**Histidine--tRNA ligase, cytoplasmic (Os05g0150900) in Oryza sativa [P93422]**

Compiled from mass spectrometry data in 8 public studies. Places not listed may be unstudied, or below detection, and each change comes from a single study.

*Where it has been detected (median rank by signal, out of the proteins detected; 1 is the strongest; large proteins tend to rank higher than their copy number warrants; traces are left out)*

• seed  #720 of 6000 (1 study)
• leaf  #780 of 6200 (5 studies, 660 to 1400)
• shoot  #1200 of 4300 (1 study)
• leaf (Oryza sativa with Magnaporthe oryzae)  #860 of 2300 (1 study)
• shoot (Oryza sativa with Rhizoctonia solani)  #1200 of 4300 (1 study)
• seedling  #1300 of 4200 (1 study)
• anther  #980 of 1600 (1 study)

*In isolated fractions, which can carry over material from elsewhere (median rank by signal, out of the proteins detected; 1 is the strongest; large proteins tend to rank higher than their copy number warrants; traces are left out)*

• shoot, extracellular vesicles (Oryza sativa with Rhizoctonia solani)  #890 of 3300 (1 study)
• shoot, extracellular vesicles  #1100 of 3900 (1 study)

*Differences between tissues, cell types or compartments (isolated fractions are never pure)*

• Oryza sativa; seed vs leaf: 1.7× higher (n=3)